== Pseudomonas aeruginosa mraY Phospho-N-acetylmuramoyl-pentapeptide-transferase ==

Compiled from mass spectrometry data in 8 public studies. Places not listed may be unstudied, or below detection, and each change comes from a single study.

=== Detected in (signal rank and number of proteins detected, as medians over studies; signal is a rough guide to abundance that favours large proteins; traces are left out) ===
cultured cells — rank 1300 of 3600 (4 studies, 1100 to 2200)
cultured cells (Pseudomonas aeruginosa with Pseudomonas phage phiKZ) — rank 1400 of 3000 (2 studies, 1200 to 1600)
cultured cells (Pseudomonas aeruginosa with Pseudomonas phage WCHPA-P1) — rank 1900 of 3400 (1 study)

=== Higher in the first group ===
Pseudomonas aeruginosa PA14 cells grown in metal-replete chemically defined medium | 10 µM calprotectin vs untreated | 1.6× (n=5)
Pseudomonas aeruginosa PA14 liquid cultures | 3 h vs 1 h of growth | 1.6× (n=4)
Pseudomonas aeruginosa PA14 liquid cultures | 10 h vs 1 h of growth | 2× (n=4)

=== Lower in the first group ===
Pseudomonas aeruginosa PAO1 cells | 10 µM D3 vs DMSO | 2× (n=4)